# NFKBIL1 – NF-kappa-B inhibitor-like protein 1, Homo sapiens

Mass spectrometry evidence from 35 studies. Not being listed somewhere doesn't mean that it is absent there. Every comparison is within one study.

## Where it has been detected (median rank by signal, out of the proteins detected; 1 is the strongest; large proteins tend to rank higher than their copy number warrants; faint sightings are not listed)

* SEM cells  rank 710 of 8100 (1 study)
* LS180 cells  rank 4600 of 11000 (1 study)
* VL-17A cells  rank 4300 of 6100 (1 study)
* HepG2 cells  rank 4800 of 7500 (2 studies, 4700 to 5000)
* cultured cancer cells  rank 5300 of 8300 (1 study)
* HFFF-TERT fibroblasts (Homo sapiens with Human betaherpesvirus 5)  rank 5100 of 7800 (1 study)
* MDA-MB-231 cells  rank 5700 of 9400 (1 study)
* BT-20 cells  rank 5300 of 8100 (1 study)
* MCF7 and T47D cells  rank 5100 of 7400 (1 study)
* SNU-C5 cells  rank 5400 of 8000 (1 study)
* SNU-C5 cells (Homo sapiens with Escherichia coli)  rank 5800 of 9100 (1 study)
* MDA-MB-468 cells  rank 6400 of 11000 (1 study)
* T-REx-293 cells  rank 5900 of 8900 (1 study)
* Merkel cell carcinoma xenograft tumor (Homo sapiens with Mus musculus)  rank 6600 of 11000 (1 study)
* NCI-H929 cells  rank 6000 of 8500 (1 study)
* 1321N1 cells  rank 7300 of 11000 (1 study)

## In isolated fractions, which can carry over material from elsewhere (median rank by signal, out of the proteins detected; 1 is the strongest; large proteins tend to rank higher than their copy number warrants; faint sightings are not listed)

* HEK293T cells, microsomes  rank 1600 of 5600 (1 study)

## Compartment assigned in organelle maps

* nucleus  NCI-H1975 cells, NCI-H2009 cells, NCI-H727 cells, Flp-In 293 cells, HEK293 cells
* nucleus, including speckles  HCC827 cells, MCF7 cells, NCI-H322 cells

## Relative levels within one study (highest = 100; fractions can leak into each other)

* fractions of HEK293T cells: whole 100, microsomes 72, SEC61b-positive ER membrane vesicles 51

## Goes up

* FBL knockdown vs scrambled control, 96 h — cultured human cells — 1.4-fold (n=3)
* hypoxia (1% O2, 1 week) vs normoxia (21% O2) — human HEK293 wild-type cells — 1.8-fold (n=3)
* doxycycline-induced SPG7 E409Q vs uninduced (DMSO) — human HEK cells with inducible His-tagged SPG7 — 2.1-fold (n=5)
* MG132 (from 2 h after infection) vs no MG132, in vaccinia virus infection at 12 h — human HFFF-TERT fibroblasts — 1.3-fold (n=3)
* day 2 vs day 0 of neuronal differentiation — H9 human embryonic stem cells differentiating into induced neurons by NGN2 induction — 1.4-fold (n=2)
* day 4 vs day 0 of neuronal differentiation — H9 human embryonic stem cells differentiating into induced neurons by NGN2 induction — 1.4-fold (n=2)
* day 6 vs day 0 of neuronal differentiation — H9 human embryonic stem cells differentiating into induced neurons by NGN2 induction — 1.5-fold (n=2)
* day 8 vs day 0 of neuronal differentiation — H9 human embryonic stem cells differentiating into induced neurons by NGN2 induction — 1.4-fold (n=2); this study has 2 more such comparisons
* day 7 of neuronal induction vs undifferentiated iPSCs — human iPSC-derived cells carrying doxycycline-inducible NGN2, cultured feeder-free — 2.3-fold (n=3)
* day 14 of neuronal induction vs undifferentiated iPSCs — human iPSC-derived cells carrying doxycycline-inducible NGN2, cultured feeder-free — 2.5-fold (n=3)
* day 4 of differentiation vs day 0 iPSCs — human Ff-I01 iPSCs differentiated into hepatocyte-like cells in 2D culture — 1.9-fold (n=2)
* day 7 of differentiation vs day 0 iPSCs — human Ff-I01 iPSCs differentiated into hepatocyte-like cells in 2D culture — 2.6-fold (n=3)
* day 9 of differentiation vs day 0 iPSCs — human Ff-I01 iPSCs differentiated into hepatocyte-like cells in 2D culture — 2.1-fold (n=3)
* day 11 of differentiation vs day 0 iPSCs — human Ff-I01 iPSCs differentiated into hepatocyte-like cells in 2D culture — 1.7-fold (n=3)
* large cell neuroendocrine carcinoma vs adenocarcinoma — early-stage non-small cell lung cancer tumours — 1.5-fold (n=10)
* tamoxifen-resistant (TAMR) cells with 4-hydroxytamoxifen vs parental cells in normal medium — human MCF7 breast cancer cells — 1.8-fold (n=3)
* day 8 vs day 0 of neuronal induction, 3D culture — human ReNcell neural stem cells differentiated into neurons — 1.4-fold (n=2)
* day 18 vs day 0 of neuronal induction, 3D culture — human ReNcell neural stem cells differentiated into neurons — 1.8-fold (n=2)
* TBXT-inhibiting DARPin D4 vs control DARPin E3_5, both with non-targeting sgRNA — human UM-Chor1 chordoma cells expressing Cas9 — 1.7-fold (n=3)

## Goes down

* chronic heat stress 39 °C for 1 day vs 37 °C, wild type — human HEK293T cells — 2.2-fold (n=3)
* chronic heat stress 39 °C for 4 days vs 37 °C, wild type — human HEK293T cells — 3.6-fold (n=3)
* chronic heat stress 39 °C for 1 day vs 37 °C, Hsp90α knockout — human HEK293T cells — 2.2-fold (n=3)
* chronic heat stress 39 °C for 4 days vs 37 °C, Hsp90α knockout — human HEK293T cells — 2.7-fold (n=3); this study has 2 more such comparisons
* iPSC-derived endothelial cells (day 21) vs undifferentiated iPSCs — human iPSC-derived endothelial cells vs human induced pluripotent stem cells — 4.6-fold (n=3)
* 5 uM brequinar (24 h) vs DMSO — human PaTu-8902 pancreatic cancer cells — 1.6-fold (n=3)
* 5 uM brequinar (24 h) vs DMSO — human PaTu-8988T pancreatic cancer cells — 1.5-fold (n=3)

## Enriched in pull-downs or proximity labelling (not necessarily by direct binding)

* GFP-TAF2-IDR pull-down vs control pull-down — anti-GFP pull-downs from human cultured cells — 3.1-fold (n=4)
* EMC1-myc (Bpa variants) pull-down vs empty vector control — anti-myc pull-downs from human HEK293T cells — 3.4-fold (n=4)

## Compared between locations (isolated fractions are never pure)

* microsomes vs cell lysate — human HEK293T cells expressing cleavable epitope-tagged SEC61b — 1.4-fold lower (n=3)